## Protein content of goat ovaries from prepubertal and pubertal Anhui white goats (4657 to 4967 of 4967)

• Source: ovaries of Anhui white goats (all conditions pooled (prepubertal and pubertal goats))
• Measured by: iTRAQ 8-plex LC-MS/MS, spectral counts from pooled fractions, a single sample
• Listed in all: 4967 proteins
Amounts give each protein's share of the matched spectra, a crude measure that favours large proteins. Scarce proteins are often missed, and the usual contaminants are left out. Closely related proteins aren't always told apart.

| symbol | name | abundance (ppm) |
| --- | --- | --- |
| ARHGEF28 | Rho guanine nucleotide exchange factor 28 | 30 |
| MRPL48 | Large ribosomal subunit protein mL48 | 30 |
| PIR | Pirin | 30 |
| ITGAM | Integrin subunit alpha M | 30 |
| PDE12 | 2',5'-phosphodiesterase 12 | 30 |
| GLB1 | Beta-galactosidase | 30 |
| MRPL45 | Large ribosomal subunit protein mL45 | 30 |
| AMDHD2 | N-acetylglucosamine-6-phosphate deacetylase | 30 |
| IKBKB | Inhibitor of nuclear factor kappa-B kinase subunit beta | 30 |
| MRPL44 | Large ribosomal subunit protein mL44 | 30 |
| AKAP13 | A-kinase anchoring protein 13 | 30 |
| NRM | Nurim | 30 |
| NSDHL | Sterol-4-alpha-carboxylate 3-dehydrogenase, decarboxylating | 30 |
| PHF3 | PHD finger protein 3 | 30 |
| GGCX | Vitamin K-dependent gamma-carboxylase | 30 |
| METTL9 | Methyltransferase 9, His-X-His N1(pi)-histidine | 30 |
| DHRS13 | Dehydrogenase/reductase SDR family member 13 | 30 |
| SRA1 | Steroid receptor RNA activator 1 | 30 |
| MEN1 | Menin | 30 |
| CGGBP1 | CGG triplet repeat binding protein 1 | 30 |
| BPTF | Bromodomain PHD finger transcription factor | 30 |
| OSCP1 | Organic solute carrier partner 1 | 30 |
| TMF1 | TATA element modulatory factor 1 | 30 |
| NOSTRIN | Nostrin | 30 |
| CYBB | NADPH oxidase 2 | 30 |
| HAUS7 | HAUS augmin like complex subunit 7 | 30 |
| LRCH1 | Leucine rich repeats and calponin homology domain containing 1 | 30 |
| PNO1 | RNA-binding protein PNO1 | 30 |
| CACUL1 | CDK2-associated and cullin domain-containing protein 1 | 30 |
| INTS9 | Integrator complex subunit 9 | 30 |
| CPQ | Carboxypeptidase Q | 30 |
| PLA1A | Phospholipase A1 member A | 30 |
| CDCA7L | Cell division cycle associated 7 like | 30 |
| MRPS18A | Large ribosomal subunit protein mL66 | 30 |
| TPPP | Tubulin polymerization promoting protein | 30 |
| KIN | DNA/RNA-binding protein KIN17 | 30 |
| WBP4 | WW domain-binding protein 4 | 30 |
| GPKOW | G-patch domain and KOW motifs-containing protein | 30 |
| FBXO21 | F-box protein 21 | 30 |
| RNF181 | E3 ubiquitin-protein ligase RNF181 | 30 |
| CMTR2 | Cap-specific mRNA (nucleoside-2'-O-)-methyltransferase 2 | 30 |
| NAV1 | Neuron navigator 1 | 30 |
| RHOT2 | Mitochondrial Rho GTPase | 30 |
| NEFM | Neurofilament medium polypeptide | 30 |
| PRKD2 | Serine/threonine-protein kinase | 30 |
| SNAP91 | Clathrin coat assembly protein AP180 | 30 |
| IGF1R | Tyrosine-protein kinase receptor | 30 |
| MAP2K3 | mitogen-activated protein kinase kinase | 30 |
| GEM | GTP-binding protein | 30 |
| TSC22D3 | TSC22 domain family protein 3 | 30 |
| RPS6KA4 | Ribosomal protein S6 kinase | 30 |
| SCAMP3 | Secretory carrier-associated membrane protein | 30 |
| ACSL6 | Long-chain-fatty-acid--CoA ligase | 30 |
| VARS2 | Valine--tRNA ligase, mitochondrial | 30 |
| FEN1 | Flap endonuclease 1 | 30 |
| DHX8 | ATP-dependent RNA helicase DHX8 | 30 |
| ABCC4 | Multidrug resistance-associated protein 4 | 30 |
| CSNK1G1 | non-specific serine/threonine protein kinase | 30 |
| KANK3 | KN motif and ankyrin repeat domains 3 | 30 |
| LLGL2 | LLGL scribble cell polarity complex component 2 | 30 |
| BRD2 | Bromodomain-containing protein 2 | 30 |
| LOC102175466 | C-type lectin domain-containing protein | 30 |
| CYRIA | CYFIP related Rac1 interactor A | 30 |
| RAB22A | RAB22A, member RAS onco family | 30 |
| PPP3CC | Serine/threonine-protein phosphatase | 30 |
| NUMBL | Numb-like protein | 30 |
| A0A8C2P1G8 | A-kinase anchor protein 2 C-terminal domain-containing protein | 30 |
| A0A8C2ND75 | Dynamin-1-like protein | 30 |
| A0A8C2NW25 | Caldesmon 1 | 30 |
| MYH14 | Myosin heavy chain 14 | 30 |
| DNM3 | Dynamin-3 | 30 |
| RPS6KA1 | non-specific serine/threonine protein kinase | 30 |
| MTA3 | Metastasis-associated protein MTA3 | 30 |
| ATP2A3 | Calcium-transporting ATPase | 30 |
| A0A8C2SDN7 | Proteasome subunit beta type-8 | 30 |
| PARP12 | Poly(ADP-ribose) polymerase family member 12 | 30 |
| SMAD2 | Mothers against decapentaplegic homolog | 30 |
| BMP1 | Metalloendopeptidase | 30 |
| A0A8C2P142 | PKD domain-containing protein | 30 |
| RAB4A | Ras-related protein Rab-4 | 30 |
| LOC108635821 | AIG1-type G domain-containing protein | 30 |
| ACTR1B | Actin related protein 1B | 30 |
| GFPT2 | glutamine--fructose-6-phosphate transaminase (isomerizing) | 30 |
| PLXND1 | Plexin-D1 | 30 |
| MAST4 | non-specific serine/threonine protein kinase | 30 |
| CCDC50 | Coiled-coil domain containing 50 | 30 |
| PARP10 | Poly [ADP-ribose] polymerase | 30 |
| RAB30 | Ras-related protein Rab-30 | 30 |
| NCAPG2 | Non-SMC condensin II complex subunit G2 | 30 |
| MFF | Mitochondrial fission factor | 30 |
| BCL9L | BCL9 like | 30 |
| SNRPD1 | Small nuclear ribonucleoprotein Sm D1 | 30 |
| NRDE2 | Nuclear exosome regulator NRDE2 | 30 |
| ADAM15 | ADAM metallopeptidase domain 15 | 30 |
| IMP3 | U3 small nucleolar ribonucleoprotein protein IMP3 | 30 |
| RPP25L | Ribonuclease P protein subunit p25-like protein | 30 |
| TCN2 | Transcobalamin-2 | 30 |
| EIF2AK4 | eIF-2-alpha kinase GCN2 | 30 |
| PHEX | Phosphate regulating endopeptidase X-linked | 30 |
| PTAR1 | Protein prenyltransferase alpha subunit repeat containing 1 | 30 |
| SLIT3 | Slit guidance ligand 3 | 30 |
| FUT8 | Alpha-(1,6)-fucosyltransferase | 30 |
| ZBTB40 | Zinc finger and BTB domain containing 40 | 30 |
| TRPV2 | Transient receptor potential cation channel subfamily V member 2 | 30 |
| EXOSC8 | Exosome complex component RRP43 | 30 |
| SBNO1 | Protein strawberry notch homolog 1 | 30 |
| SIPA1 | Signal-induced proliferation-associated protein 1 | 30 |
| LRRC8A | Volume-regulated anion channel subunit LRRC8A | 30 |
| MIB1 | E3 ubiquitin-protein ligase MIB1 | 30 |
| TANC2 | Tetratricopeptide repeat, ankyrin repeat and coiled-coil containing 2 | 30 |
| ENOSF1 | Mitochondrial enolase superfamily member 1 | 30 |
| CBX8 | Chromobox 8 | 30 |
| NEDD9 | Enhancer of filamentation 1 | 30 |
| GRSF1 | G-rich sequence factor 1 | 30 |
| UBE2E1 | E2 ubiquitin-conjugating enzyme | 30 |
| ERBB2 | Receptor protein-tyrosine kinase | 30 |
| TARS3 | threonine--tRNA ligase | 30 |
| S6K1 | Ribosomal protein S6 kinase | 30 |
| B3GAT3 | Galactosylgalactosylxylosylprotein 3-beta-glucuronosyltransferase | 30 |
| ARHGAP4 | Rho GTPase activating protein 4 | 30 |
| TRAPPC5 | Trafficking protein particle complex subunit 5 | 30 |
| KIAA1210 | KIAA1210 | 30 |
| MMAB | Corrinoid adenosyltransferase MMAB | 30 |
| GOLGA7 | Golgin subfamily A member 7 | 30 |
| A0A452DM25 | Transcription factor BTF3 | 30 |
| RABL2B | RAB, member of RAS onco family like 2B | 30 |
| RGS6 | Regulator of G protein signaling 6 | 30 |
| ZYG11B | Zyg-11 family member B, cell cycle regulator | 30 |
| TEX264 | Testis expressed 264, ER-phagy receptor | 30 |
| HIF1AN | Hypoxia-inducible factor 1-alpha inhibitor | 30 |
| PDPK1 | 3-phosphoinositide-dependent protein kinase 1 | 30 |
| A0A8C2QS50 | Peroxisomal biogenesis factor 11 beta | 30 |
| HIKESHI | Protein Hikeshi | 30 |
| DHX35 | Probable ATP-dependent RNA helicase DHX35 | 30 |
| BRD7 | Bromodomain containing 7 | 30 |
| DEPTOR | DEP domain containing MTOR interacting protein | 30 |
| KRIT1 | Krev interaction trapped protein 1 | 30 |
| DCUN1D4 | DCN1-like protein | 30 |
| ARHGAP42 | Rho GTPase-activating protein 42 | 30 |
| INPP4A | Inositol polyphosphate-4-phosphatase type I A | 30 |
| LOC102182655 | Enoyl-CoA hydratase domain containing 2 | 30 |
| CLN5 | Bis(monoacylglycero)phosphate synthase CLN5 | 30 |
| TBC1D25 | TBC1 domain family member 25 | 30 |
| HAUS6 | HAUS augmin like complex subunit 6 | 30 |
| GAB1 | GRB2 associated binding protein 1 | 30 |
| BRAT1 | BRCA1 associated ATM activator 1 | 30 |
| ACP6 | acid phosphatase | 30 |
| COBLL1 | Cordon-bleu WH2 repeat protein like 1 | 30 |
| GAN | Gigaxonin | 30 |
| CRPPA | D-ribitol-5-phosphate cytidylyltransferase | 30 |
| CDC23 | Cell division cycle protein 23 homolog | 30 |
| SLC43A3 | Solute carrier family 43 member 3 | 30 |
| NCAPH | Condensin complex subunit 2 | 30 |
| ITGA7 | Integrin alpha-7 | 30 |
| DDX10 | ATP-dependent RNA helicase | 30 |
| A0A452FU40 | AIG1-type G domain-containing protein | 30 |
| RMDN2 | Regulator of microtubule dynamics protein 2 | 30 |
| SMG9 | Nonsense-mediated mRNA decay factor SMG9 | 30 |
| UROS | Uroporphyrinogen-III synthase | 30 |
| JMJD6 | Bifunctional arginine demethylase and lysyl-hydroxylase JMJD6 | 30 |
| SCYL2 | SCY1 like pseudokinase 2 | 30 |
| IPO8 | Importin 8 | 30 |
| TTC5 | Tetratricopeptide repeat protein 5 | 30 |
| SMPD2 | Sphingomyelin phosphodiesterase 2 | 30 |
| ANKZF1 | tRNA endonuclease ANKZF1 | 30 |
| WDR74 | WD repeat-containing protein 74 | 30 |
| PLSCR4 | Phospholipid scramblase | 30 |
| CRBN | Protein cereblon | 30 |
| SFRP2 | Secreted frizzled-related protein 2 | 30 |
| DPH5 | diphthine methyl ester synthase | 30 |
| UTP4 | U3 small nucleolar RNA-associated protein 4 homolog | 30 |
| CCDC90B | Coiled-coil domain containing 90B | 30 |
| CCDC43 | Coiled-coil domain-containing protein 43 | 30 |
| MDM1 | Nuclear protein MDM1 | 30 |
| ULK3 | Serine/threonine-protein kinase ULK3 | 30 |
| DPH6 | Diphthine--ammonia ligase | 30 |
| BCLAF3 | BCLAF1 and THRAP3 family member 3 | 30 |
| ZMYND8 | Zinc finger MYND-type containing 8 | 30 |
| PPIP5K2 | Inositol hexakisphosphate and diphosphoinositol-pentakisphosphate kinase | 30 |
| A0A8C2N9Q7 | Arginine and serine rich coiled-coil 1 | 30 |
| A0A8C2ND02 | coproporphyrinogen oxidase | 30 |
| MRPS6 | Small ribosomal subunit protein bS6m | 30 |
| IFT27 | Intraflagellar transport 27 | 30 |
| NFYB | Nuclear transcription factor Y subunit beta | 30 |
| A0A8C2NKR9 | Spermatogenesis associated serine rich 2 like | 30 |
| PWP2 | Periodic tryptophan protein 2 homolog | 30 |
| A0A8C2NNW9 | C2H2-type domain-containing protein | 30 |
| CNOT9 | CCR4-NOT transcription complex subunit 9 | 30 |
| COMMD7 | COMM domain containing 7 | 30 |
| A0A8C2P0Y3 | Transcription initiation factor TFIID subunit 7 | 30 |
| A0A8C2P162 | Anion exchange protein 2 | 30 |
| TMEM11 | Transmembrane protein 11 | 30 |
| UMOD | Uromodulin | 30 |
| SPC25 | Kinetochore protein SPC25 | 30 |
| THOC5 | THO complex subunit 5 | 30 |
| POLR2G | DNA-directed RNA polymerase subunit | 30 |
| WARS2 | Tryptophan--tRNA ligase, mitochondrial | 30 |
| SETDB1 | Histone-lysine N-methyltransferase SETDB1 | 30 |
| A0A8C2N712 | WD repeat-containing protein 3 | 30 |
| ALKBH5 | RNA demethylase ALKBH5 | 30 |
| FARP2 | FERM, ARH/RhoGEF and pleckstrin domain protein 2 | 30 |
| CSF1R | Macrophage colony-stimulating factor 1 receptor | 30 |
| EXT2 | Exostosin-2 | 30 |
| NUP50 | Nuclear pore complex protein Nup50 | 30 |
| ZGPAT | Zinc finger CCCH-type with G patch domain-containing protein | 30 |
| LOC102182048 | alpha-1,2-Mannosidase | 30 |
| VTI1B | Vesicle transport through interaction with t-SNAREs homolog 1B | 30 |
| LGALSL | Galectin | 30 |
| MSH3 | DNA mismatch repair protein MSH3 | 30 |
| KIDINS220 | Kinase D-interacting substrate of 220 kDa | 30 |
| NOP14 | NOP14 nucleolar protein | 30 |
| ZFYVE9 | Zinc finger FYVE domain-containing protein | 30 |
| ZC3H18 | Zinc finger CCCH-type containing 18 | 30 |
| TFPI2 | Tissue factor pathway inhibitor | 30 |
| ZNF143 | Zinc finger protein 143 | 30 |
| ABTB3 | Ankyrin repeat- and BTB/POZ domain-containing protein 3 | 30 |
| MRPS34 | Mitochondrial ribosomal protein S34 | 30 |
| TTC21B | Tetratricopeptide repeat protein 21B | 30 |
| MRPL10 | Large ribosomal subunit protein uL10m | 30 |
| ITGA10 | Integrin subunit alpha 10 | 30 |
| EXD2 | Exonuclease 3'-5' domain-containing protein 2 | 30 |
| PIEZO1 | Piezo type mechanosensitive ion channel component 1 (Er blood group) | 30 |
| UBP1 | Upstream-binding protein 1 | 30 |
| PTPRU | Receptor-type tyrosine-protein phosphatase U | 30 |
| RPP40 | Ribonuclease P/MRP subunit p40 | 30 |
| PPP6R1 | Protein phosphatase 6 regulatory subunit 1 | 30 |
| CD55 | CD55 molecule (Cromer blood group) | 30 |
| ROBO1 | Roundabout guidance receptor 1 | 30 |
| DHX57 | Putative ATP-dependent RNA helicase DHX57 | 30 |
| ARL6 | ADP-ribosylation factor-like protein 6 | 30 |
| GPALPP1 | GPALPP motifs-containing protein 1 | 30 |
| COMMD1 | COMM domain-containing protein 1 | 30 |
| IRF3 | Interferon regulatory factor 3 | 30 |
| CNTN4 | Contactin 4 | 30 |
| SHANK3 | SH3 and multiple ankyrin repeat domains protein 3 | 30 |
| ZNF148 | Zinc finger protein 148 | 30 |
| ZNF428 | Zinc finger protein 428 | 30 |
| PLCB1 | 1-phosphatidylinositol 4,5-bisphosphate phosphodiesterase | 30 |
| METTL26 | Methyltransferase-like 26 | 30 |
| GTPBP4 | Nucleolar GTP-binding protein 1 | 30 |
| MAU2 | MAU2 chromatid cohesion factor homolog | 30 |
| SNAP29 | Synaptosomal-associated protein 29 | 30 |
| WIPF2 | WAS/WASL interacting protein family member 2 | 30 |
| BLOC1S5 | Biogenesis of lysosome-related organelles complex 1 subunit 5 | 30 |
| HEATR3 | HEAT repeat-containing protein 3 | 30 |
| MALT1 | Paracaspase | 30 |
| ARHGAP45 | Rho GTPase activating protein 45 | 30 |
| CIP2A | Cellular inhibitor of PP2A | 30 |
| UNK | Unk zinc finger | 30 |
| TTC7B | Tetratricopeptide repeat protein 7B | 30 |
| LCMT1 | Leucine carboxyl methyltransferase 1 | 30 |
| SPAST | Spastin | 30 |
| C19orf25 | Chromosome 19 open reading frame 25 | 30 |
| URB1 | URB1 ribosome biosis homolog | 30 |
| GNG10 | Guanine nucleotide-binding protein subunit gamma | 30 |
| MRPL17 | Large ribosomal subunit protein bL17m | 30 |
| WDR75 | WD repeat-containing protein 75 | 30 |
| HIC1 | Hypermethylated in cancer 1 protein | 30 |
| ALG5 | Dolichyl-phosphate beta-glucosyltransferase | 30 |
| FAM20B | FAM20B glycosaminoglycan xylosylkinase | 30 |
| TTPAL | Alpha tocopherol transfer protein like | 30 |
| WNT5A | Protein Wnt | 30 |
| ENY2 | Transcription and mRNA export factor ENY2 | 30 |
| PRMT3 | Protein arginine N-methyltransferase 3 | 30 |
| MARS2 | Methionine--tRNA ligase, mitochondrial | 30 |
| MBLAC1 | Metallo-beta-lactamase domain-containing protein 1 | 30 |
| SYTL2 | Synaptotagmin-like protein 2 | 30 |
| POLR1D | DNA-directed RNA polymerases I and III subunit RPAC2 | 30 |
| DHX37 | DEAH-box helicase 37 | 30 |
| DSTYK | Dual serine/threonine and tyrosine protein kinase | 30 |
| RCOR1 | REST corepressor 1 | 30 |
| CARD11 | Caspase recruitment domain-containing protein 11 | 30 |
| HSD11B1 | 11-beta-hydroxysteroid dehydrogenase 1 | 30 |
| SAP30BP | SAP30 binding protein | 30 |
| MRPS5 | Small ribosomal subunit protein uS5m | 30 |
| KLHL9 | Kelch like family member 9 | 30 |
| PTPN13 | Tyrosine-protein phosphatase non-receptor type 13 | 30 |
| CCDC91 | Coiled-coil domain containing 91 | 30 |
| PAXBP1 | PAX3 and PAX7 binding protein 1 | 30 |
| HCCS | Holocytochrome c-type synthase | 30 |
| DUS3L | tRNA-dihydrouridine(47) synthase | 30 |
| LOC102170772 | C-C motif chemokine | 30 |
| KIAA1671 | KIAA1671 | 30 |
| DUSP28 | Dual specificity phosphatase 28 | 30 |
| SCAMP2 | Secretory carrier-associated membrane protein | 30 |
| FRZB | Secreted frizzled-related protein 3 | 30 |
| PUM3 | Pumilio homolog 3 | 30 |
| ANAPC1 | Anaphase-promoting complex subunit 1 | 30 |
| PISD | Phosphatidylserine decarboxylase proenzyme, mitochondrial | 30 |
| DCTN6 | Dynactin subunit 6 | 30 |
| HEATR6 | HEAT repeat-containing protein 6 | 30 |
| RGS12 | Regulator of G protein signaling 12 | 30 |
| EPDR1 | Mammalian ependymin-related protein 1 | 30 |
| HAUS4 | HAUS augmin like complex subunit 4 | 30 |
| HAX1 | HCLS1-associated protein X-1 | 30 |
| GOSR1 | Golgi SNAP receptor complex member 1 | 30 |
| IFT81 | Intraflagellar transport protein 81 homolog | 30 |
| N4BP1 | NEDD4-binding protein 1 | 30 |
| LOC108638310 | Intercellular adhesion molecule N-terminal domain-containing protein | 30 |
| A0A452FAU0 | Cystathionine gamma-lyase | 30 |
| REL | REL proto-onco, NF-kB subunit | 30 |
| COMMD9 | COMM domain containing 9 | 30 |
| PAK1IP1 | p21-activated protein kinase-interacting protein 1 | 30 |
| NR5A1 | Steroidogenic factor 1 | 30 |
| CAMSAP2 | Calmodulin regulated spectrin associated protein family member 2 | 30 |
| SREBF2 | Sterol regulatory element-binding protein 2 | 30 |
| ANAPC7 | Anaphase-promoting complex subunit 7 | 30 |
| IL33 | Interleukin-33 | 30 |
| BUD23 | 18S rRNA (guanine-N(7))-methyltransferase | 30 |
| PDZD11 | PDZ domain-containing protein 11 | 30 |
| SPTBN1 | Spectrin beta chain, non-erythrocytic 1 | 30 |